**cfim-1 Cleavage and polyadenylation specificity factor subunit 5, Caenorhabditis elegans**

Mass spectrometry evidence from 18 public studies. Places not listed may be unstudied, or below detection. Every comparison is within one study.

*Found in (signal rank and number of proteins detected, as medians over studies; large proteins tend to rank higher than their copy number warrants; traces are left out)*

* gonad; #1100 of 2500 (1 study)
* dauer larva; #1300 of 3100 (1 study)
* embryo; #1100 of 1900 (1 study)
* whole animal; #1900 of 4300 (3 studies, 1500 to 2300)
* larva; #1700 of 3300 (1 study)
* whole organism; #2000 of 4500 (5 studies, 1200 to 2600)
* whole body; #2200 of 5100 (5 studies, 1100 to 3600)
* young adult; #3100 of 4900 (1 study)

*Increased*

* whole adult C. elegans worms | day 15 vs day 1 of adulthood, wild type | 2.2-fold (n=4)

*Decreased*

* insoluble fraction of lysate from non-synchronized hsp-17 deletion Caenorhabditis elegans heated at 37 °C | added Sip1 vs no added chaperone | 2.4-fold (n=4)

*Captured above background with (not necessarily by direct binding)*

* oligo(dT) pull-downs from young adult wild-type Caenorhabditis elegans worms | UV-crosslinked vs non-crosslinked oligo(dT) capture, wild type | quantified only in WT crosslinked (n=2)
* oligo(dT) pull-downs from young adult vhl-1(ok161) mutant Caenorhabditis elegans worms | UV-crosslinked vs non-crosslinked oligo(dT) capture, vhl-1(ok161) mutant | quantified only in vhl-1 crosslinked (n=2)

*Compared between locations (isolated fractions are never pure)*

* Caenorhabditis elegans | gonad vs intestine, tissue pooled from five worms | 4-fold higher (n=4)